## Ptdss1 Phosphatidylserine synthase 1, Rattus norvegicus

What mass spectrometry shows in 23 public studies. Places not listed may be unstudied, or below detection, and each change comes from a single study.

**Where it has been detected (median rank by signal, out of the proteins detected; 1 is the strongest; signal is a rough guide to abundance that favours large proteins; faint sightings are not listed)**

• INS-1E cells [#2200 of 10000 (1 study)]
• biotube graft [#920 of 1600 (1 study)]
• bone marrow mesenchymal stromal cells [#2600 of 7300 (1 study)]
• RCS cells [#1800 of 3400 (1 study)]
• liver [#3000 of 5900 (2 studies, 1600 to 4300)]
• oligodendrocyte precursor cells [#2300 of 3400 (1 study)]
• hippocampus [#3100 of 5600 (3 studies, 3000 to 3200)]
• INS-1 cells [#3000 of 5000 (1 study)]
• R28 cells [#2800 of 4200 (1 study)]
• medial amygdala [#2900 of 4500 (1 study)]
• cortical neurons [#3200 of 4700 (1 study)]
• submandibular gland [#3200 of 4700 (1 study)]
• spinal cord [#3700 of 5500 (2 studies, 3000 to 4300)]
• neurointermediate lobe of pituitary [#4400 of 7400 (2 studies, 4400 to 4500)]
• NR8383 cells [#4000 of 6000 (1 study)]
• frontal cortex [#4400 of 6700 (1 study)]

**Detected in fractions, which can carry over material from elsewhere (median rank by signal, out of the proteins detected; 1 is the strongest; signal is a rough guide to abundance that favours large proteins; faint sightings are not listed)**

• INS-1E cells, membranes [#920 of 9300 (1 study)]
• INS-1E cells, nucleus [#2700 of 9300 (1 study)]

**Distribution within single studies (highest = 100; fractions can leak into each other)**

• fractions of INS-1E cells: membranes 100, whole 37, nucleus 27

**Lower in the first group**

• thapsigargin 200 nM (16 h) vs untreated [rat INS-1E insulinoma cells]: 2x (n=2)
• thapsigargin 200 nM (24 h) vs untreated [rat INS-1E insulinoma cells]: 3.2x (n=2)
• 3 days of differentiation vs undifferentiated myoblasts [membrane-enriched fraction of rat L6 myoblast cell line differentiated into myotubes]: 1.5x (n=3)
• 7-day myotubes vs undifferentiated myoblasts [membrane-enriched fraction of rat L6 myoblast cell line differentiated into myotubes]: 1.9x (n=3)

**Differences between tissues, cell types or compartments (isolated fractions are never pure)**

• membrane fraction vs total lysate [Rattus norvegicus INS-1E cells]: 2.3x higher (n=3)